== Gapt (Protein GAPT) in Mus musculus ==

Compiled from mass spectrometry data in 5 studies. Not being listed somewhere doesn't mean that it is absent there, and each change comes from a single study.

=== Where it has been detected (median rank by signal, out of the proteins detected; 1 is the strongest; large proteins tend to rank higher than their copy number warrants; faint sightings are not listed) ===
* blood myeloid cells — #3000 of 6000 (1 study)
* bone marrow neutrophils — #2900 of 4200 (1 study)
* Ba/F3 cells — #3300 of 4900 (1 study)

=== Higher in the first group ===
* Slc6a6 (TauT) knockout vs wild type, in Lin-negative leukemia stem cells sorted from spleens of leukemic mice: 5× (n=5)

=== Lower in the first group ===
* AML1-ETO-driven vs MLL-AF9-driven leukemia, in leukemia stem cell-enriched GFP+Kit+ bone marrow cells from mice transplanted with LSK cells transduced with an oncogene: 5.4× (n=4)

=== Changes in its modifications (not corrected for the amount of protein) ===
* S38 phosphorylation (Q8CB93): quizartinib (24 h) vs untreated, in mouse Ba/F3 cells expressing FLT3-ITD with the insertion in the juxtamembrane domain: 2.1× higher (n=4)